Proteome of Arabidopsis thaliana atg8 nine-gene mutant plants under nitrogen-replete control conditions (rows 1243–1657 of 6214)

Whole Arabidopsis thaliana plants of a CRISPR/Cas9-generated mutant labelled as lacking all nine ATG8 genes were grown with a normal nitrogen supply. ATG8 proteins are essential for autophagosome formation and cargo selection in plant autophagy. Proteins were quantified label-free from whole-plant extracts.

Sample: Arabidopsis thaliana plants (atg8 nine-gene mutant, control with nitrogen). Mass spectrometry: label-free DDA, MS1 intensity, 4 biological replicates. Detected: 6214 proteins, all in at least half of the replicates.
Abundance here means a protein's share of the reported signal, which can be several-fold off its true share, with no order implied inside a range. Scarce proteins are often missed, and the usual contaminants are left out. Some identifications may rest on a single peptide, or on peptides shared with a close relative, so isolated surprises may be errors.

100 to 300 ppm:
gene,protein name
AP4M,AP-4 complex subunit mu
ASE2,"Amidophosphoribosyltransferase 2, chloroplastic"
ASNAP2,Alpha-soluble NSF attachment protein 2
At1g26850,Probable methyltransferase PMT2
AT1G49670.2,
At1g62640,"Beta-ketoacyl-[acyl-carrier-protein] synthase III, chloroplastic"
AT2G26740.1,soluble epoxide hydrolase
At2g35410,Putative chloroplast RNA binding protein
At2g39080,EMBRYO DEFECTIVE 2799
At2g45990,Ribosomal RNA small subunit methyltransferase G
At3g19010,Fe2OG dioxygenase domain-containing protein
At3g47590,Alpha/beta-Hydrolases superfamily protein
At3g57050,"Cystathionine beta-lyase, chloroplastic"
At3g62010,Metal ion-binding protein
At4g18440,Adenylosuccinate lyase
At5g06060,Tropinone reductase homolog At5g06060
At5g11560,ER membrane protein complex subunit 1
At5g16450,Putative 4-hydroxy-4-methyl-2-oxoglutarate aldolase 2
At5g39570,Uncharacterized protein At5g39570
At5g59250,"D-xylose-proton symporter-like 3, chloroplastic"
AT5G59613.2,
CER2,Protein ECERIFERUM 2
CLC2,Clathrin light chain 2
clpP1,Chloroplastic ATP-dependent Clp protease proteolytic subunit 1
CLPR1,"ATP-dependent Clp protease proteolytic subunit-related protein 1, chloroplastic"
CSD1,Superoxide dismutase [Cu-Zn] 1
CYN,Cyanate hydratase
CYP19-4,Peptidyl-prolyl cis-trans isomerase CYP19-4
CYP38,"Peptidyl-prolyl cis-trans isomerase CYP38, chloroplastic"
DAPB1,"4-hydroxy-tetrahydrodipicolinate reductase 1, chloroplastic"
DDI1,Protein DNA-DAMAGE INDUCIBLE 1
DHS1,"Phospho-2-dehydro-3-deoxyheptonate aldolase 1, chloroplastic"
DIT1,"Dicarboxylate transporter 1, chloroplastic"
DJ1B,Protein DJ-1 homolog B
DJ1E,DJ-1 protein homolog E
DRP1C,Phragmoplastin DRP1C
E1-BETA-2,"Pyruvate dehydrogenase E1 component subunit beta-3, chloroplastic"
ECH2,"Enoyl-CoA hydratase 2, peroxisomal"
EMB2247,"Valine--tRNA ligase, chloroplastic/mitochondrial 2"
FLA7,Fasciclin-like arabinogalactan protein 7
FTSZ2-1,"Cell division protein FtsZ homolog 2-1, chloroplastic"
GLTP1,Glycolipid transfer protein 1
GSTU26,Glutathione S-transferase U26
HDT3,Histone deacetylase HDT3
HIRD11,Dehydrin HIRD11
HSP90-1,Heat shock protein 90-1
IMDH2,"3-isopropylmalate dehydrogenase 2, chloroplastic"
ITPK1,Inositol-tetrakisphosphate 1-kinase 1
JJJ1,DNAJ protein JJJ1 homolog
KCR1,Very-long-chain 3-oxoacyl-CoA reductase 1
KDSA1,2-dehydro-3-deoxyphosphooctonate aldolase 1
LHCB4.2,"Chlorophyll a-b binding protein CP29.2, chloroplastic"
MDH2,"Malate dehydrogenase 2, cytoplasmic"
NAD7,NADH dehydrogenase [ubiquinone] iron-sulfur protein 2
OVA2,"Isoleucine--tRNA ligase, chloroplastic/mitochondrial"
PAT,Bifunctional aspartate aminotransferase and glutamate/aspartate-prephenate aminotransferase
PBB1,Proteasome subunit beta type-7-A
PBD2,Proteasome subunit beta type-2-B
PCS1,Glutathione gamma-glutamylcysteinyltransferase 1
PIN1,Peptidyl-prolyl cis-trans isomerase Pin1
PNP1,"Polyribonucleotide nucleotidyltransferase 1, chloroplastic"
psbC,Photosystem II CP43 reaction center protein
PTP1,Protein-tyrosine-phosphatase PTP1
RABA2C,Ras-related protein RABA2c
RBP45B,Polyadenylate-binding protein RBP45B
RHD3,Protein ROOT HAIR DEFECTIVE 3
RPS16-1,Small ribosomal subunit protein bS16cy
RTNLB1,Reticulon-like protein B1
SBT1.4,Subtilisin-like protease SBT1.4
THF1,"Protein THYLAKOID FORMATION 1, chloroplastic"
TOC75-3,"Protein TOC75-3, chloroplastic"
TOL1,TOM1-like protein 1
TPT,"Triose phosphate/phosphate translocator TPT, chloroplastic"
UGT89C1,Flavonol 7-O-rhamnosyltransferase
UVR8,Ultraviolet-B receptor UVR8
VHA-d1,V-type proton ATPase subunit d1
YMF19,ATP synthase protein YMF19

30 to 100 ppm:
gene,protein
4CL1,4-coumarate--CoA ligase 1
4CLL7,4-coumarate--CoA ligase-like 7
AAE7,"Acetate/butyrate--CoA ligase AAE7, peroxisomal"
AAO2,Indole-3-acetaldehyde oxidase
ABCI8,"Iron-sulfur cluster assembly SufBD family protein ABCI8, chloroplastic"
ABH1,Nuclear cap-binding protein subunit 1
ACLB-2,ATP-citrate synthase beta chain protein 2
AGO1,Protein argonaute 1
AGP31,Non-classical arabinogalactan protein 31
AIM1,Peroxisomal fatty acid beta-oxidation multifunctional protein AIM1
AIR12,Auxin-induced in root cultures protein 12
AKR4C10,Aldo-keto reductase family 4 member C10
ALDH2B7,"Aldehyde dehydrogenase family 2 member B7, mitochondrial"
ALDH3F1,Aldehyde dehydrogenase family 3 member F1
ALDH3H1,Aldehyde dehydrogenase family 3 member H1
ALPHAC-AD,AP-2 complex subunit alpha-2
AMI1,Amidase 1
ANN4,Annexin D4
ARP2,Large ribosomal subunit protein uL3y
ASA1,"Anthranilate synthase alpha subunit 1, chloroplastic"
At1g02150,Pentatricopeptide repeat-containing protein At1g02150
At1g05350,Ubiquitin-like modifier-activating enzyme 5
At1g06550,3-hydroxyisobutyryl-CoA hydrolase-like protein 5
At1g06900,Nardilysin-like
At1g07660,Histone H4
At1g08110,Lactoylglutathione lyase
At1g09740,(thale cress) hypothetical protein
At1g12800,S1 domain-containing RBP
At1g22410,Phospho-2-dehydro-3-deoxyheptonate aldolase
At1g23130,At1g23130/T26J12_10
At1g27020,2-oxoadipate dioxygenase/decarboxylase
At1g27030,2-oxoadipate dioxygenase/decarboxylase
At1g28350,"Tyrosine--tRNA ligase 2, cytoplasmic"
AT1G29310.1,
At1g29470,Probable methyltransferase PMT24
At1g30720,Berberine bridge enzyme-like 10
AT1G36390.2,Chloroplast GrpE 2
At1g44820,At1g44820
At1g50380,Prolyl endopeptidase
AT1G54090.1,exocyst subunit exo70 family protein D2
At1g55090,Glutamine-dependent NAD(+) synthetase
AT1G65540.3,leucine zipper-EF-hand-containing transmembrane protein 2
At1g66800,NAD(P)-binding Rossmann-fold superfamily protein
At1g76810,Translation initiation factor IF-2 like protein
At2g04520,Eukaryotic translation initiation factor 4C
At2g17340,Damage-control phosphatase At2g17340
At2g21530,At2g21530
At2g22400,Uncharacterized protein At2g22400
At2g24580,Probable sarcosine oxidase
At2g25910,3'-5' exonuclease domain-containing protein / K homology domain-containing protein / KH domain-containing protein
At2g26230,Uricase
At2g27730,"Uncharacterized protein At2g27730, mitochondrial"
At2g35010,"Thioredoxin O1, mitochondrial"
At2g35920,DExH-box ATP-dependent RNA helicase DExH1
At2g44640,Expressed protein
At2g47640,Small nuclear ribonucleoprotein Sm D2
At2g47970,NPL4-like protein 2
At3g01520,Universal stress protein A-like protein
At3g02730,"Thioredoxin F1, chloroplastic"
At3g11930,UspA domain-containing protein
At3g12050,Uncharacterized protein At3g12050
At3g15020,"Malate dehydrogenase 2, mitochondrial"
At3g20790,NAD(P)-binding Rossmann-fold superfamily protein
At3g22120,cell wall-plasma membrane linker protein
At3g26720,Alpha-mannosidase At3g26720
At3g47110,Putative receptor-like protein kinase At3g47110
At3g51000,soluble epoxide hydrolase
At3g53560,Uncharacterized protein
At3g56460,Enoyl reductase (ER) domain-containing protein
At3g62810,(thale cress) hypothetical protein
At3g63540,"Thylakoid lumenal 19 kDa protein, chloroplastic"
AT4G00860.1,Arabidopsis thaliana ozone-induced protein 1
At4g02860,D-amino acid racemase2
At4g08520,Coatomer subunit zeta-3
AT4G16450.1,
AT4G17100.1,
At4g20440,small nuclear ribonucleoprotein associated protein B
At4g27640,importin-beta 4
At4g30310,FGGY carbohydrate kinase domain-containing protein
At4g33640,Costars family protein At4g33640
At4g34730,"Probable ribosome-binding factor A, chloroplastic"
At4g36195,Prolyl carboxypeptidase like protein
At4g37300,maternal effect embryo arrest 59
At5g01650,MIF/D-DT-like 2
AT5G08540.1,
AT5G08570.3,
At5g09620,Octicosapeptide/Phox/Bem1p family protein
At5g10160,3-hydroxyacyl-[acyl-carrier-protein] dehydratase
At5g11770,"NADH dehydrogenase [ubiquinone] iron-sulfur protein 7, mitochondrial"
At5g13560,At5g13560
At5g13850,Nascent polypeptide-associated complex subunit alpha-like protein 3
At5g17530,"phosphoglucomutase (alpha-D-glucose-1,6-bisphosphate-dependent)"
At5g19860,Uncharacterized protein
At5g20060,Alpha/beta-Hydrolases superfamily protein
At5g24260,At5g24260
At5g24710,Transducin/WD40-2 Protien
AT5G26260.1,
At5g26280,AT5g26280/T19G15_130
At5g27410,Branched-chain-amino-acid aminotransferase-like protein 2
AT5G35430.1,
At5g42850,Thioredoxin-like protein Clot
AT5G43960.1,
AT5G47020.1,
At5g53140,Probable protein phosphatase 2C 76
At5g61510,Probable quinone oxidoreductase
At5g61970,Signal recognition particle subunit SRP68
atpE,"ATP synthase epsilon chain, chloroplastic"
ATS1,"Glycerol-3-phosphate acyltransferase, chloroplastic"
AXS1,UDP-D-apiose/UDP-D-xylose synthase 1
BAG7,BAG family molecular chaperone regulator 7
BAM1,"Beta-amylase 1, chloroplastic"
BAM3,"Beta-amylase 3, chloroplastic"
BCCP2,"Biotin carboxyl carrier protein of acetyl-CoA carboxylase 2, chloroplastic"
BGLU26,"Beta-glucosidase 26, peroxisomal"
BIG3,Brefeldin A-inhibited guanine nucleotide-exchange protein 3
BRO1,Vacuolar-sorting protein BRO1
BSL2,Serine/threonine-protein phosphatase BSL2
BXL6,Probable beta-D-xylosidase 6
CAD1,Probable cinnamyl alcohol dehydrogenase 1
CAT1,Catalase-1
CATHB3,Cathepsin B-like protease 3
CCR1,Cinnamoyl-CoA reductase 1
CCS,"Copper chaperone for superoxide dismutase, chloroplastic/cytosolic"
CHLM,"Magnesium protoporphyrin IX methyltransferase, chloroplastic"
CLMP1,Protein CLMP1
CLO,110 kDa U5 small nuclear ribonucleoprotein component CLO
CLPP2,"ATP-dependent Clp protease proteolytic subunit 2, mitochondrial"
CML13,Probable calcium-binding protein CML13
CML27,Probable calcium-binding protein CML27
COX6B-1,Cytochrome c oxidase subunit 6b-1
CP31B,"RNA-binding protein CP31B, chloroplastic"
CPN60B3,"Chaperonin 60 subunit beta 3, chloroplastic"
CSN1,COP9 signalosome complex subunit 1
CSN3,COP9 signalosome complex subunit 3
CSN4,COP9 signalosome complex subunit 4
CUL1,Cullin-1
CWINV1,"Beta-fructofuranosidase, insoluble isoenzyme CWINV1"
CXE5,Probable carboxylesterase 5
CYC1-1,"Cytochrome c1 1, heme protein, mitochondrial"
CYP83A1,Cytochrome P450 83A1
CYP83B1,Cytochrome P450 83B1
CYSD1,Bifunctional L-3-cyanoalanine synthase/cysteine synthase D1
CYTB5-D,Cytochrome B5 isoform D
DAAT,"D-amino-acid transaminase, chloroplastic"
DDB1A,DNA damage-binding protein 1a
DPE1,"4-alpha-glucanotransferase DPE1, chloroplastic/amyloplastic"
DRT102,DNA damage-repair/toleration protein DRT102
DSK2A,Ubiquitin domain-containing protein DSK2a
DSP4,"Phosphoglucan phosphatase DSP4, chloroplastic"
DXS,"1-deoxy-D-xylulose-5-phosphate synthase, chloroplastic"
ECR,Very-long-chain enoyl-CoA reductase
EIF(ISO)4E,Eukaryotic translation initiation factor isoform 4E
EIF4A3,Eukaryotic initiation factor 4A-III homolog
EIF6-2,Eukaryotic translation initiation factor 6-2
ENO3,Cytosolic enolase 3
ENODL15,Early nodulin-like protein 15
FAH,Fumarylacetoacetase
FBA5,"Fructose-bisphosphate aldolase 5, cytosolic"
FKBP12,Peptidyl-prolyl cis-trans isomerase FKBP12
FKBP15-1,Peptidyl-prolyl cis-trans isomerase FKBP15-1
FKFBP,"6-phosphofructo-2-kinase/fructose-2,6-bisphosphatase"
FLA13,Fasciclin-like arabinogalactan protein 13
FLK,Flowering locus K homology domain
GAMMACA3,"Gamma carbonic anhydrase 3, mitochondrial"
GAMMACAL1,"Gamma carbonic anhydrase-like 1, mitochondrial"
GC5,Golgin candidate 5
GC6,Golgin candidate 6
GDPDL1,Glycerophosphodiester phosphodiesterase GDPDL1
GDPDL4,Glycerophosphodiester phosphodiesterase GDPDL4
GET3A,ATPase GET3A
GGAT2,Glutamate--glyoxylate aminotransferase 2
GLX2-2,Hydroxyacylglutathione hydrolase cytoplasmic
GNAT9,GCN5-related N-acetyltransferase 9
GRF7,14-3-3-like protein GF14 nu
GRXS12,"Monothiol glutaredoxin-S12, chloroplastic"
GRXS15,"Monothiol glutaredoxin-S15, mitochondrial"
GRXS16,"Bifunctional monothiol glutaredoxin-S16, chloroplastic"
GRXS17,Monothiol glutaredoxin-S17
GSTT1,Glutathione S-transferase T1
GWD3,"Phosphoglucan, water dikinase, chloroplastic"
HEXO1,Beta-hexosaminidase 1
HIR3,Hypersensitive-induced response protein 3
HISN2,"Histidine biosynthesis bifunctional protein hisIE, chloroplastic"
HSBP,Heat shock factor-binding protein
HSP70-15,Heat shock 70 kDa protein 15
HSP70-16,Heat shock 70 kDa protein 16
HSP70-4,Heat shock 70 kDa protein 4
IGPS,"Indole-3-glycerol phosphate synthase, chloroplastic"
ILL4,IAA-amino acid hydrolase ILR1-like 4
IPP1,"Isopentenyl-diphosphate Delta-isomerase I, chloroplastic"
IVD,"Isovaleryl-CoA dehydrogenase, mitochondrial"
LHCA4,"Chlorophyll a-b binding protein 4, chloroplastic"
LHCB2.2,"Chlorophyll a-b binding protein 2.2, chloroplastic"
LHCB3,"Chlorophyll a-b binding protein 3, chloroplastic"
LHCB4.1,"Chlorophyll a-b binding protein CP29.1, chloroplastic"
LKR/SDH,Alpha-aminoadipic semialdehyde synthase
LON1,"Lon protease homolog 1, mitochondrial"
LTP1,Non-specific lipid-transfer protein 1
MED20A,Mediator of RNA polymerase II transcription subunit 20a
MFP2,Peroxisomal fatty acid beta-oxidation multifunctional protein MFP2
Mge2,"GrpE protein homolog 2, mitochondrial"
MORC3,Protein MICRORCHIDIA 3
MORF8,"Multiple organellar RNA editing factor 8, chloroplastic/mitochondrial"
MPK4,Mitogen-activated protein kinase 4
MPK6,Mitogen-activated protein kinase 6
MRF3,MA3 DOMAIN-CONTAINING TRANSLATION REGULATORY FACTOR 3
MRSA2,Peptide methionine sulfoxide reductase A2
MSBP1,Membrane steroid-binding protein 1
MSR4,"Peptide methionine sulfoxide reductase A4, chloroplastic"
NAA25,N-terminal acetyltransferase B complex auxiliary subunit NAA25
NAD9,NADH dehydrogenase [ubiquinone] iron-sulfur protein 3
NADP-ME4,"NADP-dependent malic enzyme 4, chloroplastic"
NAP1;3,Nucleosome assembly protein 1;3
NATA1,L-ornithine N5-acetyltransferase NATA1
NIFS1,"Cysteine desulfurase, mitochondrial"
NMT3,Phosphoethanolamine N-methyltransferase 3
NOP5-2,Probable nucleolar protein 5-2
NSP5,Thiohydroximate-O-sulfate sulfur/sulfate-lyase (nitrile-forming) NSP5
NTRC,NADPH-dependent thioredoxin reductase 3
OMR1,"Threonine dehydratase biosynthetic, chloroplastic"
OPR3,12-oxophytodienoate reductase 3
ORP3C,Oxysterol-binding protein-related protein 3C
OSCA3.1,Hyperosmolality-gated Ca2+ permeable channel 3.1
OTU2,OVARIAN TUMOR DOMAIN-containing deubiquitinating enzyme 2
P5CSB,Delta-1-pyrroline-5-carboxylate synthase B
PAA2,Proteasome subunit alpha type-6-B
PAL1,Phenylalanine ammonia-lyase 1
PAL3,Phenylalanine ammonia-lyase 3
PANK2,Pantothenate kinase 2
PAT1,"Anthranilate phosphoribosyltransferase, chloroplastic"
PATL4,Patellin-4
PDIL1-6,Protein disulfide isomerase-like 1-6
PER12,Peroxidase 12
petC,"Cytochrome b6-f complex iron-sulfur subunit, chloroplastic"
petD,Cytochrome b6-f complex subunit 4
PHOS34,Universal stress protein PHOS34
PIP2-2,Aquaporin PIP2-2
PIRL9,Plant intracellular Ras-group-related LRR protein 9
PK,Pyridoxal kinase
PKP3,"Plastidial pyruvate kinase 3, chloroplastic"
PLAT1,PLAT domain-containing protein 1
PMK,"Phosphomevalonate kinase, peroxisomal"
PPA2,Soluble inorganic pyrophosphatase 2
PPD6,"PsbP domain-containing protein 6, chloroplastic"
PRP39-1,Pre-mRNA-processing factor 39-1
PRS4,Ribose-phosphate pyrophosphokinase 4
psaA,Photosystem I P700 chlorophyll a apoprotein A1
psaC,Photosystem I iron-sulfur center
PSAG,"Photosystem I reaction center subunit V, chloroplastic"
PSAT2,"Phosphoserine aminotransferase 2, chloroplastic"
PSB28,"Photosystem II reaction center PSB28 protein, chloroplastic"
psbA,Photosystem II protein D1
PSRP5,Large ribosomal subunit protein cL37
PUMP1,Mitochondrial uncoupling protein 1
PUR2,"Phosphoribosylamine--glycine ligase, chloroplastic"
PUR5,"Phosphoribosylformylglycinamidine cyclo-ligase, chloroplastic"
PUR7,"Phosphoribosylaminoimidazole-succinocarboxamide synthase, chloroplastic"
PYD2,Dihydropyrimidinase
PYD3,Beta-ureidopropionase
PYR1,Abscisic acid receptor PYR1
QPT,"Nicotinate-nucleotide pyrophosphorylase [carboxylating], chloroplastic"
RABB1C,Ras-related protein RABB1c
RABG3F,Ras-related protein RABG3f
RABH1B,Ras-related protein RABH1b
RANBP1B,Ran-binding protein 1 homolog b
RBP45A,Polyadenylate-binding protein RBP45A
RCCR,"Red chlorophyll catabolite reductase, chloroplastic"
RD21B,Probable cysteine protease RD21B
RFNR2,"Ferredoxin--NADP reductase, root isozyme 2, chloroplastic"
RGLG4,E3 ubiquitin-protein ligase RGLG4
RP1,"Pyruvate, phosphate dikinase regulatory protein 1, chloroplastic"
RPL13,Large ribosomal subunit protein uL13c
RPL13D,Large ribosomal subunit protein eL13x
RPL18B,Large ribosomal subunit protein eL18y
rpl22,Large ribosomal subunit protein uL22c
RPL28,Large ribosomal subunit protein bL28c
RPL31A,Large ribosomal subunit protein eL31z
RPL7D,Large ribosomal subunit protein uL30w
RPL8C,Large ribosomal subunit protein uL2x
RPN9B,26S proteasome non-ATPase regulatory subunit 13 homolog B
RPP1B,Large ribosomal subunit protein P1z
RPS21B,Small ribosomal subunit protein eS21z
RPS28C,Small ribosomal subunit protein eS28x
RPS6,Small ribosomal subunit protein bS6c
S-ACP-DES5,"Stearoyl-[acyl-carrier-protein] 9-desaturase 5, chloroplastic"
SAD2,Importin beta-like SAD2
SBE2.2,"1,4-alpha-glucan-branching enzyme 2-2, chloroplastic/amyloplastic"
SBP3,Selenium-binding protein 3
SBT2.6,Subtilisin-like protease SBT2.6
SCD2,Coiled-coil domain-containing protein SCD2
SDH2-1,"Succinate dehydrogenase [ubiquinone] iron-sulfur subunit 1, mitochondrial"
SDH5,"Succinate dehydrogenase subunit 5, mitochondrial"
SDH6,"Succinate dehydrogenase subunit 6, mitochondrial"
SEC23B,Protein transport protein SEC23 B
SEC24C,Protein transport protein SEC24 C
SHM2,"Serine hydroxymethyltransferase 2, mitochondrial"
SKD1,Protein SUPPRESSOR OF K(+) TRANSPORT GROWTH DEFECT 1
SLY1,SEC1 family transport protein SLY1
SOT12,Cytosolic sulfotransferase 12
SOT17,Cytosolic sulfotransferase 17
SPMS,Spermine synthase
SPP,"Stromal processing peptidase, chloroplastic"
SQD1,"UDP-sulfoquinovose synthase, chloroplastic"
SRK2C,Serine/threonine-protein kinase SRK2C
SRP-54C,Signal recognition particle subunit SRP54 3
SS1,"Starch synthase 1, chloroplastic/amyloplastic"
SSU2,3-isopropylmalate dehydratase small subunit 2
SUFE1,"SufE-like protein 1, chloroplastic/mitochondrial"
SVR3,"Putative elongation factor TypA-like SVR3, chloroplastic"
SYNO,"Asparagine--tRNA ligase, chloroplastic/mitochondrial"
TIC40,"Protein TIC 40, chloroplastic"
TIL,Temperature-induced lipocalin-1
TIM,"Triosephosphate isomerase, chloroplastic"
TKL-2,"Transketolase-2, chloroplastic"
TL29,"Thylakoid lumenal 29 kDa protein, chloroplastic"
TMN12,Transmembrane 9 superfamily member 12
TMN2,Transmembrane 9 superfamily member 2
TOC159,"Translocase of chloroplast 159, chloroplastic"
TOM40-1,Mitochondrial import receptor subunit TOM40-1
TOPP2,Serine/threonine-protein phosphatase PP1 isozyme 2
TUBB9,Tubulin beta-9 chain
UBC28,Ubiquitin-conjugating enzyme E2 28
UCR1-2,"Cytochrome b-c1 complex subunit Rieske-2, mitochondrial"
UCRQ-1,"Cytochrome b-c1 complex subunit 8-1, mitochondrial"
UGD3,UDP-glucose 6-dehydrogenase 3
UGT72B1,UDP-glycosyltransferase 72B1
UGT74F2,UDP-glycosyltransferase 74F2
UGT85A2,UDP-glycosyltransferase 85A2
UKL2,"Uridine/cytidine kinase UKL1, chloroplastic"
USP,UDP-sugar pyrophosphorylase
UXS4,UDP-glucuronic acid decarboxylase 4
VAMP722,Vesicle-associated membrane protein 722
VAR3,"Zinc finger protein VAR3, chloroplastic"
VHA-c4,V-type proton ATPase subunit c4
VPS29,Vacuolar protein sorting-associated protein 29
VTE3,"2-methyl-6-phytyl-1,4-hydroquinone methyltransferase, chloroplastic"
XTH24,Xyloglucan endotransglucosylase/hydrolase protein 24
XTH7,Probable xyloglucan endotransglucosylase/hydrolase protein 7